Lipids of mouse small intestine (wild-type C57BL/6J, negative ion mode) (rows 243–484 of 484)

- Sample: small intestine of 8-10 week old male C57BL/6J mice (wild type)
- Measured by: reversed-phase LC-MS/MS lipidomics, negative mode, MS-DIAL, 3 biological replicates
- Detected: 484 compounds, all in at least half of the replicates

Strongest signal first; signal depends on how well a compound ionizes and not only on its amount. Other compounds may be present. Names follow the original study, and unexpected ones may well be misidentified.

- FA 24:2
- FA 24:4
- SM 41:1;O2
- PE 24:0_20:4
- Cer 16:1;O2/16:0
- PC O-16:0/20:4
- PG 20:4_22:6
- PE O-18:1/16:0
- PE O-24:1/18:2
- PC 18:0_20:2
- CL 18:2_18:2_18:2_22:5
- FA 26:1
- LPC 17:0
- PE O-18:2/22:5
- PE O-20:1/18:1
- LPC 20:4
- FA 22:3
- Cer 18:0;O3/25:0
- FAHFA 3:0/24:0
- SM 33:1;O2
- HexCer 19:0;O2/22:0;O
- LPG 16:0
- PC O-18:1/20:4
- PE O-22:0_16:0
- PE O-18:0/20:5
- FA 17:2
- PC 18:0_22:4
- OxPC 16:0_18:2+2O
- PS 16:0_18:2
- FA 26:0
- PE O-16:0/18:1
- LPG 22:6
- PE 24:0_18:2
- Ursodeoxycholic acid
- PC 18:0_22:5
- FA 19:2
- HexCer 18:0;O3/20:0;O
- LPC 22:6
- Cer 18:1;O2/25:0
- HexCer 19:0;O2/19:0;O
- PG 18:2_18:2
- Cer 18:0;O3/16:0;O
- SM 34:0;O3
- HexCer 18:1;O2/23:0
- LPE 17:0
- PC 18:2_18:3
- PE 19:0_18:2
- PE O-18:0_22:4
- FA 25:0
- PC 17:0_20:4
- PE O-18:1/18:1
- PG 20:5_22:6
- FA 16:4
- HexCer 20:0;O3/24:0;O
- PE O-18:0_18:2
- LPE O-20:1
- LPS 18:1
- LPS 16:0
- PC 17:1_18:2
- LPS 20:3
- Cer 18:1;O2/16:0;O
- PE 18:1_22:5
- PC O-16:1/22:6
- SM 18:1;O2/14:0
- PC 31:0
- PG 18:0_22:6
- LPE 20:1
- Cer 19:1;O3/23:0
- PI O-44:12
- Cer 19:1;O2/24:1
- PI 17:0_18:1
- SM 44:2;O2
- PS 16:0_18:1
- PE 18:1_20:1
- PC 16:0_17:1
- PE O-20:0/22:5
- FA 16:3
- PE O-18:0/18:1
- CL 18:2_18:2_18:2_22:6
- LPC 16:1
- STSHex
- PC O-16:1/18:1
- PC 18:1_22:5
- LPE 20:5
- PC 24:0_20:4
- PI 18:0_22:4
- LPC O-16:0
- PC O-22:0/20:4
- PE O-22:1_18:2
- LPC 19:0
- PC O-16:0/22:6
- HexCer 16:0;O3/26:1;O
- SM 42:1;O3
- PC O-24:0/16:0
- PE O-20:0/22:2
- PE O-17:1/22:6
- PC 20:2_20:4
- Cer 18:1;O2/21:0
- PE 18:0_20:1
- Cer 20:0;O3/24:0
- PI 19:0_20:4
- PI O-18:0/22:6
- PE 17:0_22:6
- PG 16:0_20:4
- LPC 20:1
- FA 15:1
- SM 43:1;O2
- PC 15:0_16:0
- PS 42:9
- LPE 19:0
- PE O-15:1_22:6
- Cer 18:1;O2/14:0
- PC O-24:1/20:4
- PC O-20:0/16:0
- OxPC 18:0_18:2+2O
- PE 19:0_20:4
- CL 16:0_18:2_18:2_18:2
- HexCer 36:0;O3
- Cer 18:1;O2/26:1
- LPS 19:0
- FAHFA 3:0/23:0
- PE 20:1_22:6
- PE O-18:0/16:0
- NAPS 17:2_N-21:2
- CL 34:3_36:4
- PC 22:1_18:2
- PE O-20:1_20:5
- Taurodeoxycholic acid
- PE 24:0_18:1
- PS 17:0_18:2
- PC 16:0_19:1
- LPC 15:0
- PC O-18:0/20:4
- LPC 20:0
- PI 16:0_16:1
- FAHFA 16:0/18:1
- PS 20:3_22:5
- Cer 18:0;O3/24:1;O
- LPS 18:2
- CL 16:0_18:2_18:1_18:2
- PC O-16:0/16:0
- PE O-24:0/20:4
- LPE O-18:3
- PE O-20:0/22:1
- PC O-22:1/16:0
- Cer 20:1;O2/24:0
- PS 16:0_22:6
- PE O-24:1/22:6
- LPI 18:1
- PI 16:1_18:2
- LPI 18:2
- PI 18:1_22:6
- HexCer 17:0;O2/17:0
- Cer 20:0;O3/24:1
- PG 16:0_16:0
- PC O-24:0/18:2
- PE O-22:1/22:6
- HexCer 21:1;O2/19:0
- LPE 22:5
- PC O-20:0/22:1
- Cer 18:0;O3/18:0
- Cer 18:2;O2/24:2
- PI 18:1_22:5
- PE 16:1_18:2
- PC 33:0
- PC O-24:1/18:2
- PG O-18:2/22:6
- FAHFA 4:0/24:0
- PG 18:1_18:1
- PE 17:0_18:1
- HexCer 17:0;O2/27:0;O
- FAHFA 3:0/24:1
- OxPG 18:1_20:3;O2
- PC O-18:0/16:0
- PE O-24:2/22:6
- CL 36:4_36:5
- PG 18:3_22:6
- LPS 22:1
- HexCer 20:2;O2/22:0
- SM 35:1;O2
- PE 19:0_22:6
- PI O-18:0/20:4
- PG 18:2_20:5
- NAPE 22:1_N-18:1
- FA 32:1
- MLCL 38:7
- LPS 22:6
- LPS 22:0
- LPS 22:5
- PA 16:0_18:2
- PE O-18:3_22:5
- HexCer 44:1;O3
- MLCL 18:2_18:2_18:2
- LPS 20:0
- Cer 18:0;O2/23:0 | seen in 2 of 3
- LPS 17:0
- PE O-21:0_18:1
- PE 22:0_20:4
- LPE O-22:0
- PC O-24:0/20:4
- PS 18:0_20:2
- HexCer 16:1;O2/25:0;O
- PC O-16:1/20:5
- FA 34:1
- PE O-20:1_18:2
- Cer 17:1;O2/22:0
- LPE 16:1
- Cer 18:1;O2/22:0;O
- LPC 22:0
- LPC O-18:1
- PE 20:0_20:4
- FAHFA 18:2/18:1
- Cer 34:1;O3
- PC 22:0_18:2
- Cer 36:0;O2
- FA 28:1
- LPS 20:1
- PE 16:0_16:1
- HexCer 18:0;O3/21:0;O
- PE O-20:3/22:6
- LPC 20:2
- PI 18:0_20:2
- LPG 18:2
- LPE 20:0
- LPC 20:5
- FA 36:1
- Cer 18:0;O3/24:2
- SM 44:1;O2
- PE O-16:1/16:0
- FA 26:2
- FA 30:1
- PE O-18:3_20:5
- LPE 20:2
- LPS 24:0
- LPE O-17:1
- PI 37:5
- CL 16:0_18:1_16:0_18:1
- LPS 22:4
- FAHFA 18:1/18:1
- LPS 24:1
- PE O-18:1_20:3
- LPI 20:5